# Drosophila melanogaster Nuclear migration protein nudC (nudC) [Q9VVA6]

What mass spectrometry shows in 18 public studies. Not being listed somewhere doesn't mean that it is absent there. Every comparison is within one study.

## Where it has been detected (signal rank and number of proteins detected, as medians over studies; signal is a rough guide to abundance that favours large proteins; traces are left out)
  testis: rank 120 of 5700 (1 study)
  embryo: rank 220 of 1600 (1 study)
  preblastoderm embryo extract: rank 280 of 2500 (1 study)
  larva: rank 560 of 5100 (2 studies, 410 to 720)
  S2 cells: rank 310 of 1400 (1 study)
  S2 cells (Drosophila melanogaster with Cricket paralysis virus): rank 310 of 1400 (1 study)
  prepupa: rank 780 of 6900 (1 study)
  S2R+ cells: rank 750 of 4200 (1 study)
  whole body: rank 1000 of 3100 (3 studies, 730 to 1400)
  midgut: rank 1100 of 2400 (1 study)
  head: rank 1700 of 5300 (3 studies, 1700 to 2100)
  flight muscle: rank 1200 of 2200 (1 study)

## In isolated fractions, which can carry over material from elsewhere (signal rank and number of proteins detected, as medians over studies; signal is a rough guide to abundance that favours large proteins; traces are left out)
  L2-4 cells, soluble nuclear extract: rank 160 of 3800 (1 study)
  L2-4 cells, chromatin: rank 200 of 3400 (1 study)
  L2-4 cells, membranes: rank 290 of 3900 (1 study)
  L2-4 cells, cytoplasm: rank 340 of 3300 (1 study)
  L2-4 cells, final pellet: rank 360 of 3300 (1 study)
  S2 cells, lipid droplets: rank 470 of 4100 (1 study)

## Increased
  dissected guts of adult female Drosophila melanogaster; P. entomophila infection (16 h) vs uninfected: 1.6-fold (n=5)

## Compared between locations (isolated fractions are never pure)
  Drosophila melanogaster; jump muscle vs flight muscle: 1.4-fold higher (n=2)